# DNA ligase (OPG180), Vaccinia virus

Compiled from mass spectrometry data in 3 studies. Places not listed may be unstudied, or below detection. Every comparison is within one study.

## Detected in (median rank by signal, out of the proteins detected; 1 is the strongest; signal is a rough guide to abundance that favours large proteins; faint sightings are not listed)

* HFFF-TERT fibroblasts (Homo sapiens with Vaccinia virus)	#680 of 6500 (2 studies, 370 to 980)
* THP-1 macrophages (Homo sapiens with Vaccinia virus)	#740 of 7200 (1 study)

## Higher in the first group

* vaccinia virus 4 h vs 18 h mock [human HFFF-TERT fibroblasts]: 2.3× (n=3)
* vaccinia virus 6 h vs 18 h mock [human HFFF-TERT fibroblasts]: 5.7× (n=3)
* vaccinia virus 8 h vs 18 h mock [human HFFF-TERT fibroblasts]: 8.2× (n=3)
* vaccinia virus 12 h vs 18 h mock [human HFFF-TERT fibroblasts]: 11× (n=3); this study has 2 more such comparisons
* MVA infection (2 h) vs mock-infected [human HFFF-TERT telomerase-immortalised foreskin fibroblasts]: 2.8× (n=2)
* MVA infection (4 h) vs mock-infected [human HFFF-TERT telomerase-immortalised foreskin fibroblasts]: 5.9× (n=2)
* MVA infection (8 h) vs mock-infected [human HFFF-TERT telomerase-immortalised foreskin fibroblasts]: 7.9× (n=2)
* MVA infection (12 h) vs mock-infected [human HFFF-TERT telomerase-immortalised foreskin fibroblasts]: 8.9× (n=2); this study has 2 more such comparisons
* vvDD-IL15 vaccinia virus infection vs mock [human PANC-1 pancreatic carcinoma cells]: 7.3× (n=4)
* vvDD-IL2 vaccinia virus infection vs mock [human PANC-1 pancreatic carcinoma cells]: 7× (n=4)
* MVA infection (4 h) vs mock-infected (4 h) [PMA-differentiated human THP-1 macrophages]: 64× (n=2)
* MVA infection (12 h) vs mock-infected (12 h) [PMA-differentiated human THP-1 macrophages]: 170× (n=2)
* MVA infection with cytosine arabinoside (12 h) vs mock-infected (12 h) [PMA-differentiated human THP-1 macrophages]: 130× (n=2)

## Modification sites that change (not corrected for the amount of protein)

* S168 phosphorylation (P16272): vvDD-IL2 vaccinia virus infection vs mock [human PANC-1 pancreatic carcinoma cells]: 4.9× higher (n=4)
* S189 phosphorylation (P16272): vvDD-IL2 vaccinia virus infection vs mock [human PANC-1 pancreatic carcinoma cells]: 2.8× higher (n=4)